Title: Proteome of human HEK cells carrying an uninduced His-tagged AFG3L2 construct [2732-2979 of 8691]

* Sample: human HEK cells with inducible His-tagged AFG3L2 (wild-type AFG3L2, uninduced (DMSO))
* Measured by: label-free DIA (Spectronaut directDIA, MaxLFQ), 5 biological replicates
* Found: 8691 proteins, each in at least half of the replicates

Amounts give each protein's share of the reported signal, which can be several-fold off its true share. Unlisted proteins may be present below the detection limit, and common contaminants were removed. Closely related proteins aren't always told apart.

2732. GLB1L2, Beta-galactosidase-1-like protein 2  33 ppm
2733. INTS7, Integrator complex subunit 7  33 ppm
2734. POLR1D, DNA-directed RNA polymerases I and III subunit RPAC2  33 ppm
2735. EPDR1, Mammalian ependymin-related protein 1  33 ppm
2736. ANKRD27, Ankyrin repeat domain-containing protein 27  33 ppm
2737. SMC5, Structural maintenance of chromosomes protein 5  33 ppm
2738. ESF1, ESF1 homolog  33 ppm
2739. PIN1, Peptidyl-prolyl cis-trans isomerase NIMA-interacting 1  33 ppm
2740. MRPS12, Small ribosomal subunit protein uS12m  33 ppm
2741. SLC4A2, Anion exchange protein 2  33 ppm
2742. BCOR, BCL-6 corepressor  33 ppm
2743. MPRIP, Myosin phosphatase Rho-interacting protein  33 ppm
2744. DCLK1, Serine/threonine-protein kinase DCLK1  33 ppm
2745. CDK12, Cyclin-dependent kinase 12  33 ppm
2746. DLGAP5, Disks large-associated protein 5  33 ppm
2747. EXOC3, Exocyst complex component 3  33 ppm
2748. EHMT2, Histone-lysine N-methyltransferase EHMT2  33 ppm
2749. CDK6, Cyclin-dependent kinase 6  33 ppm
2750. PLGRKT, Plasminogen receptor (KT)  33 ppm
2751. GAK, Cyclin-G-associated kinase  33 ppm
2752. DHX33, ATP-dependent RNA helicase DHX33  33 ppm
2753. SQOR, Sulfide:quinone oxidoreductase, mitochondrial  33 ppm
2754. IGBP1, Immunoglobulin-binding protein 1  33 ppm
2755. COG2, Conserved oligomeric Golgi complex subunit 2  33 ppm
2756. SH3GLB1, Endophilin-B1  33 ppm
2757. POP4, Ribonuclease P protein subunit p29  33 ppm
2758. DCTN3, Dynactin subunit 3  33 ppm
2759. DPH1, 2-(3-amino-3-carboxypropyl)histidine synthase subunit 1  33 ppm
2760. SPOUT1, 28S rRNA (uridine-N(3))-methyltransferase  33 ppm
2761. KIF21A, Kinesin-like protein KIF21A  33 ppm
2762. USP19, Ubiquitin carboxyl-terminal hydrolase 19  33 ppm
2763. RRAGC, Ras-related GTP-binding protein C  33 ppm
2764. VIRMA, Protein virilizer homolog  33 ppm
2765. MICU1, Calcium uptake protein 1, mitochondrial  33 ppm
2766. TRA2B, Transformer-2 protein homolog beta  33 ppm
2767. RELCH, RAB11-binding protein RELCH  33 ppm
2768. XPO4, Exportin-4  33 ppm
2769. RGS10, Regulator of G-protein signaling 10  33 ppm
2770. COIL, Coilin  32 ppm
2771. STK10, Serine/threonine-protein kinase 10  32 ppm
2772. XRCC3, DNA repair protein XRCC3  32 ppm
2773. CAMSAP3, Calmodulin-regulated spectrin-associated protein 3  32 ppm
2774. PLXNB2, Plexin-B2  32 ppm
2775. BCL10, B-cell lymphoma/leukemia 10  32 ppm
2776. HACD2, Very-long-chain (3R)-3-hydroxyacyl-CoA dehydratase 2  32 ppm
2777. BCKDHA, 2-oxoisovalerate dehydrogenase subunit alpha, mitochondrial  32 ppm
2778. NMNAT1, Nicotinamide/nicotinic acid mononucleotide adenylyltransferase 1  32 ppm
2779. TENT4B, Terminal nucleotidyltransferase 4B  32 ppm
2780. NIFK, MKI67 FHA domain-interacting nucleolar phosphoprotein  32 ppm
2781. NOL9, Polynucleotide 5'-hydroxyl-kinase NOL9  32 ppm
2782. OSBPL11, Oxysterol-binding protein-related protein 11  32 ppm
2783. ZCCHC9, Zinc finger CCHC domain-containing protein 9  32 ppm
2784. ZRANB2, Zinc finger Ran-binding domain-containing protein 2  32 ppm
2785. RDH13, Retinol dehydrogenase 13  32 ppm
2786. SRA1, Steroid receptor RNA activator 1  32 ppm
2787. DTNA, Dystrobrevin alpha  32 ppm
2788. TACC3, Transforming acidic coiled-coil-containing protein 3  32 ppm
2789. CHLSN, Protein cholesin  32 ppm
2790. ERCC4, DNA repair endonuclease XPF  32 ppm
2791. MTMR2, Phosphatidylinositol-3,5-bisphosphate 3-phosphatase MTMR2  32 ppm
2792. SLC5A6, Sodium-dependent multivitamin transporter  32 ppm
2793. CNOT8, CCR4-NOT transcription complex subunit 8  32 ppm
2794. PPM1A, Protein phosphatase 1A  32 ppm
2795. MARK2, Serine/threonine-protein kinase MARK2  32 ppm
2796. RABEP1, Rab GTPase-binding effector protein 1  32 ppm
2797. ANKS1A, Ankyrin repeat and SAM domain-containing protein 1A  32 ppm
2798. CRELD2, Protein disulfide isomerase CRELD2  32 ppm
2799. BOD1L1, Biorientation of chromosomes in cell division protein 1-like 1  32 ppm
2800. GDAP1, Ganglioside-induced differentiation-associated protein 1  32 ppm
2801. PRKACB, cAMP-dependent protein kinase catalytic subunit beta  32 ppm
2802. SYNGR1, Synaptogyrin-1  32 ppm
2803. CCDC47, PAT complex subunit CCDC47  32 ppm
2804. BPNT1, 3'(2'),5'-bisphosphate nucleotidase 1  32 ppm
2805. FYTTD1, UAP56-interacting factor  32 ppm
2806. MRPL43, Large ribosomal subunit protein mL43  32 ppm
2807. VPS13C, Intermembrane lipid transfer protein VPS13C  32 ppm
2808. AGPAT2, 1-acyl-sn-glycerol-3-phosphate acyltransferase beta  32 ppm
2809. LCMT2, tRNA wybutosine-synthesizing protein 4  32 ppm
2810. KIF1B, Kinesin-like protein KIF1B  32 ppm
2811. WDHD1, WD repeat and HMG-box DNA-binding protein 1  32 ppm
2812. MMAB, Corrinoid adenosyltransferase MMAB  32 ppm
2813. GIT1, ARF GTPase-activating protein GIT1  32 ppm
2814. POLR3B, DNA-directed RNA polymerase III subunit RPC2  32 ppm
2815. EXOC2, Exocyst complex component 2  32 ppm
2816. ATP2C1, Calcium-transporting ATPase type 2C member 1  32 ppm
2817. MVD, Diphosphomevalonate decarboxylase  32 ppm
2818. SCYL2, SCY1-like protein 2  32 ppm
2819. SIRT1, NAD-dependent protein deacetylase sirtuin-1  31 ppm
2820. WFS1, Wolframin  31 ppm
2821. NCAPH2, Condensin-2 complex subunit H2  31 ppm
2822. TATDN1, Deoxyribonuclease TATDN1  31 ppm
2823. DNAJC21, DnaJ homolog subfamily C member 21  31 ppm
2824. TONSL, Tonsoku-like protein  31 ppm
2825. CNOT9, CCR4-NOT transcription complex subunit 9  31 ppm
2826. UBQLN4, Ubiquilin-4  31 ppm
2827. PIGK, GPI-anchor transamidase  31 ppm
2828. MFN1, Mitofusin-1  31 ppm
2829. POLR3G, DNA-directed RNA polymerase III subunit RPC7  31 ppm
2830. GPATCH11, G patch domain-containing protein 11  31 ppm
2831. SLC27A4, Long-chain fatty acid transport protein 4  31 ppm
2832. GABPA, GA-binding protein alpha chain  31 ppm
2833. DDX10, Probable ATP-dependent RNA helicase DDX10  31 ppm
2834. VTI1B, Vesicle transport through interaction with t-SNAREs homolog 1B  31 ppm
2835. ECD, Protein ecdysoneless homolog  31 ppm
2836. SPCS2, Signal peptidase complex subunit 2  31 ppm
2837. ACBD6, Acyl-CoA-binding domain-containing protein 6  31 ppm
2838. ITSN1, Intersectin-1  31 ppm
2839. CBX2, Chromobox protein homolog 2  31 ppm
2840. GLRX, Glutaredoxin-1  31 ppm
2841. CIAO3, Cytosolic iron-sulfur assembly component 3  31 ppm
2842. VPS33A, Vacuolar protein sorting-associated protein 33A  31 ppm
2843. ECE1, Endothelin-converting enzyme 1  31 ppm
2844. SREK1, Splicing regulatory glutamine/lysine-rich protein 1  31 ppm
2845. MAK16, Protein MAK16 homolog  31 ppm
2846. EXOC6, Exocyst complex component 6  31 ppm
2847. HERC2, E3 ubiquitin-protein ligase HERC2  31 ppm
2848. SMG9, Nonsense-mediated mRNA decay factor SMG9  31 ppm
2849. TFCP2, Alpha-globin transcription factor CP2  31 ppm
2850. BIRC6, Dual E2 ubiquitin-conjugating enzyme/E3 ubiquitin-protein ligase BIRC6  31 ppm
2851. RPL36, Large ribosomal subunit protein eL36  31 ppm
2852. COG1, Conserved oligomeric Golgi complex subunit 1  31 ppm
2853. SPG21, Maspardin  31 ppm
2854. SLC25A12, Electrogenic aspartate/glutamate antiporter SLC25A12, mitochondrial  31 ppm
2855. TRIP4, Activating signal cointegrator 1  31 ppm
2856. RAB4A, Ras-related protein Rab-4A  31 ppm
2857. UBR3, E3 ubiquitin-protein ligase UBR3  31 ppm
2858. ABHD12, Lysophosphatidylserine lipase ABHD12  31 ppm
2859. TIMMDC1, Complex I assembly factor TIMMDC1, mitochondrial  31 ppm
2860. GTSE1, G2 and S phase-expressed protein 1  31 ppm
2861. NPC2, NPC intracellular cholesterol transporter 2  31 ppm
2862. CSTF1, Cleavage stimulation factor subunit 1  31 ppm
2863. CHAF1A, Chromatin assembly factor 1 subunit A  30 ppm
2864. ADD2, Beta-adducin  30 ppm
2865. TARBP1, tRNA (guanosine(18)-2'-O)-methyltransferase TARBP1  30 ppm
2866. HSPA12A, Heat shock 70 kDa protein 12A  30 ppm
2867. ITGA2, Integrin alpha-2  30 ppm
2868. MOB1B, MOB kinase activator 1B  30 ppm
2869. GCA, Grancalcin  30 ppm
2870. TRMT2A, tRNA (uracil-5-)-methyltransferase homolog A  30 ppm
2871. ANXA3, Annexin A3  30 ppm
2872. MTHFS, 5-formyltetrahydrofolate cyclo-ligase  30 ppm
2873. OGA, Protein O-GlcNAcase  30 ppm
2874. KPNA1, Importin subunit alpha-5  30 ppm
2875. KIF14, Kinesin-like protein KIF14  30 ppm
2876. STRN3, Striatin-3  30 ppm
2877. GRSF1, G-rich sequence factor 1  30 ppm
2878. SMPD4, Sphingomyelin phosphodiesterase 4  30 ppm
2879. HMMR, Hyaluronan mediated motility receptor  30 ppm
2880. NIT1, Deaminated glutathione amidase  30 ppm
2881. UCKL1, Uridine-cytidine kinase-like 1  30 ppm
2882. WDR46, WD repeat-containing protein 46  30 ppm
2883. DMXL1, DmX-like protein 1  30 ppm
2884. HTT, Huntingtin  30 ppm
2885. HAUS3, HAUS augmin-like complex subunit 3  30 ppm
2886. ISY1, Pre-mRNA-splicing factor ISY1 homolog  30 ppm
2887. ABCC4, ATP-binding cassette sub-family C member 4  30 ppm
2888. NOP9, Nucleolar protein 9  30 ppm
2889. CRK, Adapter molecule crk  30 ppm
2890. RABEP2, Rab GTPase-binding effector protein 2  30 ppm
2891. UFSP2, Ufm1-specific protease 2  30 ppm
2892. ATG7, Ubiquitin-like modifier-activating enzyme ATG7  30 ppm
2893. MLLT1, Protein ENL  30 ppm
2894. FNBP4, Formin-binding protein 4  30 ppm
2895. LENG1, Leukocyte receptor cluster member 1  30 ppm
2896. NIT2, Omega-amidase NIT2  30 ppm
2897. PLK1, Serine/threonine-protein kinase PLK1  30 ppm
2898. GYS1, Glycogen [starch] synthase, muscle  30 ppm
2899. PTMS, Parathymosin  30 ppm
2900. RPL21, Large ribosomal subunit protein eL21  30 ppm
2901. CSTF2, Cleavage stimulation factor subunit 2  30 ppm
2902. HEBP2, Heme-binding protein 2  30 ppm
2903. TSC2, Tuberin  30 ppm
2904. GMNN, Geminin  30 ppm
2905. ARMH3, Armadillo-like helical domain-containing protein 3  30 ppm
2906. INCENP, Inner centromere protein  30 ppm
2907. HAUS6, HAUS augmin-like complex subunit 6  30 ppm
2908. CAP2, Adenylyl cyclase-associated protein 2  30 ppm
2909. PCNT, Pericentrin  30 ppm
2910. HRAS, GTPase HRas  30 ppm
2911. VPS51, Vacuolar protein sorting-associated protein 51 homolog  30 ppm
2912. INTS11, Integrator complex subunit 11  30 ppm
2913. HOOK3, Protein Hook homolog 3  30 ppm
2914. PLEKHF1, Pleckstrin homology domain-containing family F member 1  30 ppm
2915. MED1, Mediator of RNA polymerase II transcription subunit 1  30 ppm
2916. CAMK2D, Calcium/calmodulin-dependent protein kinase type II subunit delta  30 ppm
2917. EXOC1, Exocyst complex component 1  29 ppm
2918. ABR, Active breakpoint cluster region-related protein  29 ppm
2919. TAF6L, TAF6-like RNA polymerase II p300/CBP-associated factor-associated factor 65 kDa subunit 6L  29 ppm
2920. MED12, Mediator of RNA polymerase II transcription subunit 12  29 ppm
2921. NDUFA7, NADH dehydrogenase [ubiquinone] 1 alpha subcomplex subunit 7  29 ppm
2922. STIM1, Stromal interaction molecule 1  29 ppm
2923. NRBP1, Nuclear receptor-binding protein  29 ppm
2924. GPSM1, G-protein-signaling modulator 1  29 ppm
2925. ITPR3, Inositol 1,4,5-trisphosphate-gated calcium channel ITPR3  29 ppm
2926. GPT2, Alanine aminotransferase 2  29 ppm
2927. NHERF2, Na(+)/H(+) exchange regulatory cofactor NHE-RF2  29 ppm
2928. XPC, DNA repair protein complementing XP-C cells  29 ppm
2929. EXOSC7, Exosome complex component RRP42  29 ppm
2930. NOM1, Nucleolar MIF4G domain-containing protein 1  29 ppm
2931. GTF3C4, General transcription factor 3C polypeptide 4  29 ppm
2932. PPP4R3B, Serine/threonine-protein phosphatase 4 regulatory subunit 3B  29 ppm
2933. ARRDC1, Arrestin domain-containing protein 1  29 ppm
2934. MAP7, Ensconsin  29 ppm
2935. SMG7, Nonsense-mediated mRNA decay factor SMG7  29 ppm
2936. BUD23, 18S rRNA (guanine-N(7))-methyltransferase  29 ppm
2937. TFDP1, Transcription factor Dp-1  29 ppm
2938. ARHGAP1, Rho GTPase-activating protein 1  29 ppm
2939. STX4, Syntaxin-4  29 ppm
2940. ZNG1B/ZNG1A, Zinc-regulated GTPase metalloprotein activator 1B  29 ppm
2941. EML1, Echinoderm microtubule-associated protein-like 1  29 ppm
2942. ATF7IP, Activating transcription factor 7-interacting protein 1  29 ppm
2943. PEG10, Retrotransposon-derived protein PEG10  29 ppm
2944. PTK2, Focal adhesion kinase 1  29 ppm
2945. XRN1, 5'-3' exoribonuclease 1  29 ppm
2946. TMED7, Transmembrane emp24 domain-containing protein 7  29 ppm
2947. MBD1, Methyl-CpG-binding domain protein 1  29 ppm
2948. MRPL35, Large ribosomal subunit protein bL35m  29 ppm
2949. FSTL1, Follistatin-related protein 1  29 ppm
2950. MYO5A, Unconventional myosin-Va  29 ppm
2951. CDS2, Phosphatidate cytidylyltransferase 2  29 ppm
2952. FAH, Fumarylacetoacetase  29 ppm
2953. TM9SF1, Transmembrane 9 superfamily member 1  29 ppm
2954. ALG1, Chitobiosyldiphosphodolichol beta-mannosyltransferase  29 ppm
2955. PRPSAP1, Phosphoribosyl pyrophosphate synthase-associated protein 1  29 ppm
2956. AP2S1, AP-2 complex subunit sigma  29 ppm
2957. ITGA5, Integrin alpha-5  29 ppm
2958. DNM1, Dynamin-1  29 ppm
2959. C9orf78, Splicing factor C9orf78  29 ppm
2960. POLG2, DNA polymerase subunit gamma-2  29 ppm
2961. SPTBN2, Spectrin beta chain, non-erythrocytic 2  29 ppm
2962. MRPS30, Large ribosomal subunit protein mL65  29 ppm
2963. CDK5RAP1, Mitochondrial tRNA methylthiotransferase CDK5RAP1  29 ppm
2964. ADO, 2-aminoethanethiol dioxygenase  29 ppm
2965. PSME3IP1, PSME3-interacting protein  29 ppm
2966. TOR1B, Torsin-1B  29 ppm
2967. CERT1, Ceramide transfer protein  29 ppm
2968. INTS1, Integrator complex subunit 1  29 ppm
2969. SPTLC2, Serine palmitoyltransferase 2  28 ppm
2970. MYADM, Myeloid-associated differentiation marker  28 ppm, seen in 4 of 5
2971. FAM111B, Serine protease FAM111B  28 ppm
2972. NISCH, Nischarin  28 ppm
2973. SETD1A, Histone-lysine N-methyltransferase SETD1A  28 ppm
2974. GSE1, Genetic suppressor element 1  28 ppm
2975. HNRNPA0, Heterogeneous nuclear ribonucleoprotein A0  28 ppm
2976. ASCC1, Activating signal cointegrator 1 complex subunit 1  28 ppm
2977. POMGNT2, Protein O-linked-mannose beta-1,4-N-acetylglucosaminyltransferase 2  28 ppm
2978. VASP, Vasodilator-stimulated phosphoprotein  28 ppm
2979. GTPBP6, Putative GTP-binding protein 6  28 ppm